High-fat diet versus chow in brown adipose tissue of wild-type mice (1 to 232 of 465)

Wild-type mice were fed either a standard chow diet or a high-fat diet for 12 weeks, and their brown adipose tissue was compared. Brown fat oxidizes fatty acids in mitochondria to generate heat, largely through uncoupling protein 1. When dietary fat is plentiful, tissues usually reduce de novo fatty acid synthesis.

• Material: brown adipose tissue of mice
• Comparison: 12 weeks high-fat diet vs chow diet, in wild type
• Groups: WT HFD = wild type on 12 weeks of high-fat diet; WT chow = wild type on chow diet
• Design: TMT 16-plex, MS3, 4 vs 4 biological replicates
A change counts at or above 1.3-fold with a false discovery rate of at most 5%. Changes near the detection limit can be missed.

Of 1682 proteins compared, 270 were higher and 195 lower in “WT HFD” than in “WT chow”.

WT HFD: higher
Perm1: 8.1x, 4/4 agree; Ndufaf8: 4x, 4/4 agree; Fabp3: 4x, 4/4 agree; Gmpr: 3.8x, 4/4 agree; Ech1: 3.6x, 4/4 agree; Plin5: 3.5x, 4/4 agree; Ppif: 3.3x, 4/4 agree; Cd151: 3.2x, 4/4 agree; Gk: 3.1x, 4/4 agree; Mrps18b: 3x, 4/4 agree; Slc25a42: 3x, 4/4 agree; Timm8a1: 3x, 4/4 agree; Iscu: 2.9x, 4/4 agree; Ethe1: 2.6x, 4/4 agree; Ctsz: 2.6x, 4/4 agree.
Gykl1: 2.6x, 4/4 agree; Ucp1: 2.5x, 4/4 agree; Idh2: 2.5x, 4/4 agree; S100b: 2.4x, 4/4 agree; Pnpt1: 2.4x, 4/4 agree; Timm8a2: 2.4x, 4/4 agree; Atpaf2: 2.3x, 4/4 agree; Comtd1: 2.2x, 4/4 agree; Etfdh: 2.2x, 4/4 agree; Rmdn1: 2.2x, 4/4 agree; Lamtor2: 2.1x, 4/4 agree; Tsfm: 2.1x, 4/4 agree; Mrps7: 2.1x, 4/4 agree; Ndufaf2: 2.1x, 4/4 agree; Ndufa1: 2.1x, 4/4 agree.
Prdx6b: 2.1x, 4/4 agree; Letmd1: 2x, 4/4 agree; Rpl28: 2x, 4/4 agree; Pdk4: 2x, 4/4 agree; Idh3b: 2x, 4/4 agree; Isca1: 2x, 4/4 agree; Napepld: 1.9x, 4/4 agree; Hsdl2: 1.9x, 4/4 agree; Ddt: 1.9x, 4/4 agree; Mcee: 1.9x, 4/4 agree; Bckdhb: 1.9x, 4/4 agree; Slirp: 1.9x, 4/4 agree; Dlst: 1.9x, 4/4 agree; Poldip2: 1.9x, 4/4 agree; Suclg1: 1.9x, 4/4 agree.
Mlycd: 1.9x, 4/4 agree; Hnrnpu: 1.9x, 4/4 agree; Rap1a: 1.9x, 4/4 agree; Stoml2: 1.9x, 4/4 agree; Mdh2: 1.8x, 4/4 agree; Vwa8: 1.8x, 4/4 agree; Taco1: 1.8x, 4/4 agree; Bckdha: 1.8x, 4/4 agree; Timm9: 1.8x, 4/4 agree; Apoc1: 1.8x, 4/4 agree; Ndufb11: 1.8x, 4/4 agree; Etfa: 1.8x, 4/4 agree; Acot2: 1.8x, 4/4 agree; Sdhaf2: 1.8x, 4/4 agree; Acsf3: 1.8x, 4/4 agree.
Cox4i1: 1.8x, 4/4 agree; Gfm1: 1.8x, 4/4 agree; Ndufa3: 1.8x, 4/4 agree; Uqcrb: 1.8x, 4/4 agree; Tha1: 1.8x, 4/4 agree; Acadvl: 1.8x, 4/4 agree; Mtif2: 1.8x, 4/4 agree; Acot6: 1.8x, 4/4 agree; Acot1: 1.8x, 4/4 agree; Afg1l: 1.8x, 4/4 agree; Ptgr2: 1.7x, 4/4 agree; Acyp2: 1.7x, 4/4 agree; Isca2: 1.7x, 4/4 agree; Sdhb: 1.7x, 4/4 agree; Ndufs5: 1.7x, 4/4 agree.
Idh3g: 1.7x, 4/4 agree; Aco2: 1.7x, 4/4 agree; Uqcrq: 1.7x, 4/4 agree; Ndufa9: 1.7x, 4/4 agree; Hadh: 1.7x, 4/4 agree; Prdx6: 1.7x, 4/4 agree; Timm50: 1.7x, 4/4 agree; Sucla2: 1.7x, 4/4 agree; Ndufc2: 1.7x, 4/4 agree; Tpr: 1.7x, 4/4 agree; Edf1: 1.7x, 4/4 agree; Hspa12b: 1.7x, 4/4 agree; Psmd9: 1.7x, 4/4 agree; Oxct1: 1.7x, 4/4 agree; S100a13: 1.7x, 4/4 agree.
Prkar2a: 1.7x, 4/4 agree; Nudt13: 1.7x, 4/4 agree; Ndufa7: 1.7x, 4/4 agree; Stom: 1.7x, 4/4 agree; Hadhb: 1.7x, 4/4 agree; Ndufa10: 1.7x, 4/4 agree; Ak3: 1.7x, 4/4 agree; C1qbp: 1.6x, 4/4 agree; Ndufa6: 1.6x, 4/4 agree; Ndufb9: 1.6x, 4/4 agree; St13: 1.6x, 4/4 agree; Mecr: 1.6x, 4/4 agree; Ester hydrolase C11orf54 homolog (Q91V76): 1.6x, 4/4 agree; Cd300lg: 1.6x, 4/4 agree; Rpl35a: 1.6x, 4/4 agree.
Auh: 1.6x, 4/4 agree; Ndufv2: 1.6x, 4/4 agree; Lpl: 1.6x, 4/4 agree; Hk1: 1.6x, 4/4 agree; Nit2: 1.6x, 4/4 agree; Hadha: 1.6x, 4/4 agree; Myo6: 1.6x, 4/4 agree; Uqcrc1: 1.6x, 4/4 agree; Ndufs6: 1.6x, 4/4 agree; Dst: 1.6x, 4/4 agree; Nolc1: 1.6x, 4/4 agree.

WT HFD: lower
Me1: 5.6x, 4/4 agree; Acly: 4.8x, 4/4 agree; Scd1: 4.5x, 4/4 agree; Aacs: 3.9x, 4/4 agree; Fasn: 3.7x, 4/4 agree; Acaca: 3.6x, 4/4 agree; Stxbp2: 3.6x, 4/4 agree; Acss2: 3.4x, 4/4 agree; Pygl: 2.6x, 4/4 agree; Thrsp: 2.5x, 4/4 agree; Samhd1: 2.2x, 4/4 agree; Comt: 2.2x, 4/4 agree; Acacb: 2.2x, 4/4 agree; Postn: 2.1x, 4/4 agree; Psmd12: 2.1x, 4/4 agree; Col15a1: 2x, 4/4 agree.
Rras: 2x, 4/4 agree; Acsl5: 2x, 4/4 agree; Cox7a2: 2x, 4/4 agree; Tkt: 2x, 4/4 agree; Plin3: 2x, 4/4 agree; Fah: 2x, 4/4 agree; Psmb5: 1.9x, 4/4 agree; Pgrmc1: 1.9x, 4/4 agree; Psma4: 1.9x, 4/4 agree; Slc25a1: 1.9x, 4/4 agree; Tst: 1.8x, 4/4 agree; Glul: 1.8x, 4/4 agree; Ssr3: 1.8x, 4/4 agree; H6pd: 1.8x, 4/4 agree; H2-L: 1.8x, 4/4 agree; Setd3: 1.8x, 4/4 agree.
H2-Q4: 1.8x, 4/4 agree; Hsd11b1: 1.8x, 4/4 agree; Psma8: 1.8x, 4/4 agree; Tsnax: 1.8x, 4/4 agree; Slc2a4: 1.8x, 4/4 agree; Lmna: 1.8x, 4/4 agree; Arl2: 1.8x, 4/4 agree; Aldh1l1: 1.8x, 4/4 agree; Psmb7: 1.7x, 4/4 agree; Cox7c: 1.7x, 4/4 agree; Pygb: 1.7x, 4/4 agree; Echdc1: 1.7x, 4/4 agree; Tapbp: 1.7x, 4/4 agree; Psma5: 1.7x, 4/4 agree; Slc27a1: 1.7x, 4/4 agree; Snx5: 1.7x, 4/4 agree.
Nucb1: 1.7x, 4/4 agree; Txndc5: 1.7x, 4/4 agree; Eif3g: 1.7x, 4/4 agree; Psma3: 1.7x, 4/4 agree; Ipo9: 1.7x, 3/3 agree; Ugt1a2: 1.7x, 4/4 agree; Psmc6: 1.6x, 4/4 agree; Uap1: 1.6x, 4/4 agree; Psmc5: 1.6x, 4/4 agree; Arpc2: 1.6x, 4/4 agree; Acox1: 1.6x, 4/4 agree; Snd1: 1.6x, 4/4 agree; Rack1: 1.6x, 4/4 agree; Psmb6: 1.6x, 4/4 agree; Hnrnpa3: 1.6x, 4/4 agree; Acsf2: 1.6x, 4/4 agree.
Psmb4: 1.6x, 4/4 agree; Sec31a: 1.6x, 4/4 agree; Lama2: 1.6x, 4/4 agree; Acat2: 1.6x, 4/4 agree; Gcn1: 1.6x, 4/4 agree; Rplp2-ps1: 1.6x, 4/4 agree; Acat3: 1.6x, 4/4 agree; Hk2: 1.6x, 4/4 agree; Ftl1: 1.6x, 4/4 agree; Ppp2r2d: 1.6x, 4/4 agree; Ftl2: 1.6x, 4/4 agree; Dglucy: 1.6x, 4/4 agree; Psmb1: 1.6x, 4/4 agree; Ppp2r2a: 1.5x, 4/4 agree; Map2k1: 1.5x, 4/4 agree; Hnrnpf: 1.5x, 4/4 agree.
Psmd11: 1.5x, 4/4 agree; Apip: 1.5x, 4/4 agree; Iqgap1: 1.5x, 4/4 agree; Fmo1: 1.5x, 4/4 agree; Psmd13: 1.5x, 4/4 agree; Tpp2: 1.5x, 4/4 agree; Kif5b: 1.5x, 4/4 agree; Mgst1: 1.5x, 4/4 agree; Pfkp: 1.5x, 4/4 agree; Agpat2: 1.5x, 4/4 agree; Itih1: 1.5x, 4/4 agree; Cast: 1.5x, 4/4 agree; Psma2: 1.5x, 4/4 agree; Cul4b: 1.5x, 4/4 agree; Ahcyl2: 1.5x, 4/4 agree; Itpr2: 1.5x, 4/4 agree.
Pfkl: 1.5x, 4/4 agree; Rps16: 1.5x, 4/4 agree; Rplp2: 1.5x, 4/4 agree; Rpl26: 1.5x, 4/4 agree; Rnh1: 1.5x, 4/4 agree; H3c1: 1.5x, 4/4 agree; Rpl9: 1.5x, 4/4 agree; Akr1a1: 1.5x, 4/4 agree; Eif2s1: 1.5x, 4/4 agree; Gyg1: 1.5x, 4/4 agree; Gpx3: 1.5x, 4/4 agree; Cbx3: 1.5x, 4/4 agree; Rab5a: 1.5x, 4/4 agree; H3c2: 1.5x, 4/4 agree; Mpc1: 1.5x, 4/4 agree; Psmc1: 1.5x, 4/4 agree.
Mtln: 1.5x, 4/4 agree; Glg1: 1.5x, 4/4 agree; Psma7: 1.5x, 4/4 agree; Psmd5: 1.5x, 4/4 agree.

Lipogenic enzymes fall several-fold on high-fat diet, including malic enzyme, ATP-citrate lyase, stearoyl-CoA desaturase, fatty acid synthase and acetyl-CoA carboxylase, as does the lipogenic regulator Thrsp. Proteins for fatty acid handling and oxidation rise, among them Fabp3, Perilipin-5, Etfdh and Etfa, along with many mitochondrial import and assembly factors. Uncoupling protein 1 is also higher, consistent with diet-induced thermogenic activation.